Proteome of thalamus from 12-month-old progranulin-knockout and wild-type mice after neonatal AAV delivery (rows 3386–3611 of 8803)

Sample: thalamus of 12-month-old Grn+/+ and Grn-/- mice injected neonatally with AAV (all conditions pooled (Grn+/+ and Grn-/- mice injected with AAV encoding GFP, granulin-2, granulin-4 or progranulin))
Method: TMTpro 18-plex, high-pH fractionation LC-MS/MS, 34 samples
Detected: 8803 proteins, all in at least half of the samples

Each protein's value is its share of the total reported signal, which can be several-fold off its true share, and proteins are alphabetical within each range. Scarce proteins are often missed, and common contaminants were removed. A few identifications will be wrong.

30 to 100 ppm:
gene_name	accession	name
2010300C02Rik	E9Q3M9	RIKEN cDNA 2010300C02 gene
Aass	Q99K67	Alpha-aminoadipic semialdehyde synthase, mitochondrial
Abcd2	Q61285	ATP-binding cassette sub-family D member 2
Abcg2	A0A0R4J0B6	Broad substrate-specificity ATP-binding cassette transporter ABCG2
Abhd14b	E9QN99	Protein ABHD14B
Abhd3	Q91ZH7	Phospholipase ABHD3
Abhd6	Q8R2Y0	Monoacylglycerol lipase ABHD6
Abraxas2	Q3TCJ1	BRISC complex subunit Abraxas 2
Acad12	D3Z7X0	Acyl-Coenzyme A dehydrogenase family, member 12
Acp6	Q8BP40	Lysophosphatidic acid phosphatase type 6
Actl6b	Q99MR0	Actin-like protein 6B
Adarb1	Q91ZS8	Double-stranded RNA-specific editase 1
Aftph	Q80WT5	Aftiphilin
Agfg2	Q80WC7	Arf-GAP domain and FG repeat-containing protein 2
Agpat1	A0A0R4J263	1-acyl-sn-glycerol-3-phosphate acyltransferase
Ahnak2	F7DBB3	AHNAK nucleoprotein 2
Akap10	O88845	A-kinase anchor protein 10, mitochondrial
Apoa4	P06728	Apolipoprotein A-IV
Arhgef1	E9PUF7	Rho guanine nucleotide exchange factor 1
Arhgef18	Q6P9R4	Rho guanine nucleotide exchange factor 18
Asph	A2AL85	Aspartyl/asparaginyl beta-hydroxylase
Atg4b	A0A0R4J065	Cysteine protease
Atrx	Q61687	Transcriptional regulator ATRX
Babam2	Q8K3W0	BRISC and BRCA1-A complex member 2
BC017158	A0A0R4J0B5	cDNA sequence BC017158
Bckdk	O55028	Branched-chain alpha-ketoacid dehydrogenase kinase
Brcc3	P46737	Lys-63-specific deubiquitinase BRCC36
Cacng2	O88602	Voltage-dependent calcium channel gamma-2 subunit
Cbr4	Q91VT4	3-oxoacyl-[acyl-carrier-protein] reductase
Ccdc25	Q78PG9	Coiled-coil domain-containing protein 25
Ccdc43	Q9CR29	Coiled-coil domain-containing protein 43
Ccdc51	Q3URS9	Mitochondrial potassium channel
Cd151	O35566	CD151 antigen
Cd2ap	Q9JLQ0	CD2-associated protein
Cdip1	Q9DB75	Cell death-inducing p53-target protein 1
Cdk5rap3	Q99LM2	CDK5 regulatory subunit-associated protein 3
Cdkn1b	P46414	Cyclin-dependent kinase inhibitor 1B
Cfap36	Q8C6E0	Cilia- and flagella-associated protein 36
Cherp	Q8CGZ0	Calcium homeostasis endoplasmic reticulum protein
Cisd2	Q9CQB5	CDGSH iron-sulfur domain-containing protein 2
Clcn7	O70496	H(+)/Cl(-) exchange transporter 7
Cmtm4	Q8CJ61	CKLF-like MARVEL transmembrane domain-containing protein 4
Cnbp	P53996	CCHC-type zinc finger nucleic acid binding protein
Cnpy2	Q9QXT0	Protein canopy homolog 2
Cnst	Q8CBC4	Consortin
Coq5	Q9CXI0	2-methoxy-6-polyprenyl-1,4-benzoquinol methylase, mitochondrial
Coro6	Q920M5	Coronin-6
Cpne5	Q8JZW4	Copine-5
Csnk1d	Q9DC28	Casein kinase I isoform delta
Ctnnbl1	Q9CWL8	Beta-catenin-like protein 1
Cyp2j9	Q924D1	Cytochrome P450 CYP2J9
Dazap1	Q9JII5	DAZ-associated protein 1
Dennd1a	Q8K382	DENN domain-containing protein 1A
Dennd5a	Q6PAL8	DENN domain-containing protein 5A
Dhdh	Q9DBB8	Trans-1,2-dihydrobenzene-1,2-diol dehydrogenase
Dmac2l	Q9CRA7	ATP synthase subunit s, mitochondrial
Dmwd	Q08274	Dystrophia myotonica WD repeat-containing protein
Dnajb14	Q149L6	DnaJ homolog subfamily B member 14
Dock5	B2RY04	Dedicator of cytokinesis protein 5
Dpp7	Q9ET22	Dipeptidyl peptidase 2
Dpp8	Q80YA7	Dipeptidyl peptidase 8
Dusp15	Q8R4V2	Dual specificity protein phosphatase 15
Dync2h1	Q45VK7	Cytoplasmic dynein 2 heavy chain 1
Ecsit	Q9QZH6	Evolutionarily conserved signaling intermediate in Toll pathway, mitochondrial
Edc3	Q8K2D3	Enhancer of mRNA-decapping protein 3
Egfr	Q01279	Epidermal growth factor receptor
Emc7	Q9EP72	Endoplasmic reticulum membrane protein complex subunit 7
Eml4	F8WJ93	Echinoderm microtubule-associated protein-like 4
Endog	O08600	Endonuclease G, mitochondrial
Epb41l4b	A2ALK6	Band 4.1-like protein 4B
Epg5	Q80TA9	Ectopic P granules protein 5 homolog
Ephb6	O08644	Ephrin type-B receptor 6
Ethe1	Q9DCM0	Persulfide dioxygenase ETHE1, mitochondrial
Exoc6	Q3U9D6	Exocyst complex component
Fads1	Q920L1	Acyl-CoA (8-3)-desaturase
Fam120b	Q6RI63	Constitutive coactivator of peroxisome proliferator-activated receptor gamma
Fam234b	Q8BYI8	Protein FAM234B
Fhip2a	Q8CDM8	FHF complex subunit HOOK interacting protein 2A
G3bp1	Q571F9	MKIAA4115 protein
Gab1	A0A1B0GS41	GRB2-associated-binding protein 1
Galk2	Q68FH4	N-acetylgalactosamine kinase
Gatd1	Q8BFQ8	Glutamine amidotransferase-like class 1 domain-containing protein 1
Gjb6	P70689	Gap junction beta-6 protein
Gm5124	Q8C000	LisH domain-containing protein
Gmppb	Q8BTZ7	Mannose-1-phosphate guanylyltransferase catalytic subunit beta
Gna12	P27600	Guanine nucleotide-binding protein subunit alpha-12
Gns	Q8BFR4	N-acetylglucosamine-6-sulfatase
Gpld1	Q8VCU2	Glycosylphosphatidylinositol specific phospholipase D1
H2ac25	Q8BFU2	Histone H2A type 3
H2az2	Q3THW5	Histone H2A.V
Hcn3	O88705	Potassium/sodium hyperpolarization-activated cyclic nucleotide-gated channel 3
Hspb1	P14602	Heat shock protein beta-1
Igf1r	E9QNX9	Tyrosine-protein kinase receptor
Igsf1	Q7TQA1	Immunoglobulin superfamily member 1
Irs2	P81122	Insulin receptor substrate 2
Itch	Q8C863	E3 ubiquitin-protein ligase Itchy
Itm2b	O89051	Integral membrane protein 2B
Jpt1	P97825	Jupiter microtubule associated homolog 1
Kcnb1	Q03717	Potassium voltage-gated channel subfamily B member 1
Klc4	Q9DBS5	Kinesin light chain 4
Kpna1	Q60960	Importin subunit alpha-5
Kpna4	Q3UGH8	IBB domain-containing protein
Kras	Q3U2W7	Uncharacterized protein
Lama4	P97927	Laminin subunit alpha-4
Lmo7	Q6ZQ32	MKIAA0858 protein
Lsm4	Q9QXA5	U6 snRNA-associated Sm-like protein LSm4
Map1lc3a	Q91VR7	Microtubule-associated protein 1 light chain 3 alpha
Map4k4	A0A0A6YW53	Mitogen-activated protein kinase kinase kinase kinase 4
Map7	D3YWN7	Ensconsin
Mapk9	Q9WTU6	Mitogen-activated protein kinase 9
Mboat7	Q8CHK3	Membrane-bound acylglycerophosphatidylinositol O-acyltransferase MBOAT7
Mcat	Q8R3F5	Malonyl-CoA-acyl carrier protein transacylase, mitochondrial
Mdp1	Q9D967	Magnesium-dependent phosphatase 1
Mek4b	Q8K4X6	MEK4b
Metap1	Q8BP48	Methionine aminopeptidase 1
Mfn1	Q811U4	Mitofusin-1
Mfsd6	D3Z183	Major facilitator superfamily domain-containing protein 6
Micall1	Q8BGT6	MICAL-like protein 1
Mios	Q8VE19	GATOR2 complex protein MIOS
Mmab	Q9D273	Corrinoid adenosyltransferase MMAB
Mrps31	Q61733	Small ribosomal subunit protein mS31
Nanp	Q9CPT3	N-acylneuraminate-9-phosphatase
Ncbp1	Q3UYV9	Nuclear cap-binding protein subunit 1
Ndufaf2	Q3TLI6	Uncharacterized protein
Nek7	Q9ES74	Serine/threonine-protein kinase Nek7
Nek9	Q69Z43	MKIAA1995 protein
Nfu1	Q9QZ23	NFU1 iron-sulfur cluster scaffold homolog, mitochondrial
Nhsl2	B1AXH1	NHS-like protein 2
Nlgn4l	B0F2B4	Neuroligin 4-like
Nlrx1	Q3TL44	NLR family member X1
Nt5e	Q61503	5'-nucleotidase
Nt5m	Q8VCE6	5'(3')-deoxyribonucleotidase, mitochondrial
Nup210	Q9QY81	Nuclear pore membrane glycoprotein 210
Nup214	Q80U93	Nuclear pore complex protein Nup214
Nup54	Q8BTS4	Nuclear pore complex protein Nup54
Pacsin3	Q99JB8	Protein kinase C and casein kinase II substrate protein 3
Paox	Q8C0L6	Peroxisomal N(1)-acetyl-spermine/spermidine oxidase
Pard3	B7ZNY3	Pard3 protein
Pcsk1	P63239	Neuroendocrine convertase 1
Pdlim1	O70400	PDZ and LIM domain protein 1
Peak1	Q69Z38	Inactive tyrosine-protein kinase PEAK1
Pfdn5	Q9WU28	Prefoldin subunit 5
Phlpp1	Q8CHE4	PH domain leucine-rich repeat-containing protein phosphatase 1
Pigk	Q8BXX3	GPI-anchor transamidase
Pigt	Q3U5R2	Uncharacterized protein
Pisd	Q8BSF4	Phosphatidylserine decarboxylase proenzyme, mitochondrial
Pitpnm3	Q3UHE1	Membrane-associated phosphatidylinositol transfer protein 3
Pkn1	P70268	Serine/threonine-protein kinase N1
Pkp2	Q9CQ73	Plakophilin-2
Pld3	O35405	5'-3' exonuclease PLD3
Pon2	Q62086	Serum paraoxonase/arylesterase 2
Ppox	P51175	Protoporphyrinogen oxidase
Ppp1r2	Q9DCL8	Protein phosphatase inhibitor 2
Ppp2r2d	Q925E7	Serine/threonine-protein phosphatase 2A 55 kDa regulatory subunit B delta isoform
Pptc7	Q6NVE9	Protein phosphatase PTC7 homolog
Praf2	Q9JIG8	PRA1 family protein 2
Prkab2	Q6PAM0	5'-AMP-activated protein kinase subunit beta-2
Prkg2	Q8C4R2	cGMP-dependent protein kinase
Prkra	Q9WTX2	Interferon-inducible double-stranded RNA-dependent protein kinase activator A
Ptgfrn	Q9WV91	Prostaglandin F2 receptor negative regulator
Ptms	Q66JR8	Ptms protein
Ptrh2	Q8R2Y8	Peptidyl-tRNA hydrolase 2, mitochondrial
Pum1	Q80U78	Pumilio homolog 1
Q9R2C3	Q9R2C3	Growth hormome
Rars2	Q3U186	Probable arginine--tRNA ligase, mitochondrial
Rasgrp2	Q9QUG9	RAS guanyl-releasing protein 2
Rbm15	Q0VBL3	RNA-binding protein 15
Rbm4b	Q8VE92	RNA-binding protein 4B
Rbm8a	Q9CWZ3	RNA-binding protein 8A
Rbsn	Q80Y56	Rabenosyn-5
Rdh11	Q9R1R8	Retinol dehydrogenase 11
Rnf20	Q5DTM8	E3 ubiquitin-protein ligase BRE1A
Rnf25	E9Q446	E3 ubiquitin-protein ligase RNF25
Robo1	G5E843	Roundabout homolog 1
Rpa1	Q5SWN2	Replication protein A subunit
Rps15	P62843	Small ribosomal subunit protein uS19
Rps23	Q9CWI9	Uncharacterized protein
Rps27	Q6ZWU9	Small ribosomal subunit protein eS27
Samhd1	Q60710	Deoxynucleoside triphosphate triphosphohydrolase SAMHD1
Scamp3	Q3UXS0	Secretory carrier-associated membrane protein
Sdf4	Q61112	45 kDa calcium-binding protein
Sdr39u1	Q5M8N4	Epimerase family protein SDR39U1
Sec24a	A2AA71	Protein transport protein Sec24A
Sec63	Q80YG4	Translocation protein SEC63 homolog
Serac1	Q3U213	Protein SERAC1
Serinc1	Q9QZI8	Serine incorporator 1
Sipa1l2	Q80TE4	Signal-induced proliferation-associated 1-like protein 2
Sirt5	Q8K2C6	NAD-dependent protein deacylase sirtuin-5, mitochondrial
Slc25a13	Q8C140	Uncharacterized protein
Slc25a42	Q8R0Y8	Mitochondrial coenzyme A transporter SLC25A42
Slc9a6	Q80U52	Sodium/hydrogen exchanger
Snx15	Q91WE1	Sorting nexin-15
Snx25	E9Q1K0	Sorting nexin-25
Spast	Q9QYY8	Spastin
Spryd7	Q3TFQ1	SPRY domain-containing protein 7
Sst	P60041	Somatostatin
Stk25	Q9Z2W1	Serine/threonine-protein kinase 25
Stx6	Q3UA21	t-SNARE coiled-coil homology domain-containing protein
Supt6h	Q62383	Transcription elongation factor SPT6
Syap1	Q9D5V6	Synapse-associated protein 1
Tapt1	Q4VBD2	Transmembrane anterior posterior transformation protein 1
Tbc1d15	Q9CXF4	TBC1 domain family member 15
Tbc1d17	Q3U5C0	Rab-GAP TBC domain-containing protein
Thnsl2	Q80W22	Threonine synthase-like 2
Thoc2	B1AZI6	THO complex subunit 2
Timm10b	Q9WV96	Mitochondrial import inner membrane translocase subunit Tim10 B
Timm13	P62075	Mitochondrial import inner membrane translocase subunit Tim13
Tmem11	Q8BK08	Transmembrane protein 11, mitochondrial
Tmsb10	Q6ZWY8	Thymosin beta-10
Tor1aip1	Q921T2	Torsin-1A-interacting protein 1
Trappc2l	Q9JME7	Trafficking protein particle complex subunit 2-like protein
Ttc19	Q8CC21	Tetratricopeptide repeat protein 19, mitochondrial
Ttc39b	Q8BYY4	Tetratricopeptide repeat protein 39B
Ttc9	Q3V038	Tetratricopeptide repeat protein 9A
Tuba1c	P68373	Tubulin alpha-1C chain
U2surp	Q6NV83	U2 snRNP-associated SURP motif-containing protein
Ubxn7	G5E8R8	UBX domain-containing protein 7
Unc80	A0A1D5RLV3	Protein unc-80 homolog
Uqcc2	Q9CQY6	Ubiquinol-cytochrome c reductase complex assembly factor 2
Vamp1	A0A0N4SUV3	Vesicle-associated membrane protein 1
Vti1b	Q91XH6	Vesicle transport through interaction with t-SNAREs 1B homolog
Wdr41	Q3UDP0	WD repeat-containing protein 41
Wdr5	P61965	WD repeat-containing protein 5
Wwox	Q91WL8	WW domain-containing oxidoreductase
Xpot	A0A1W2P7Q6	Exportin-T
Znf330	Q922H9	Zinc finger protein 330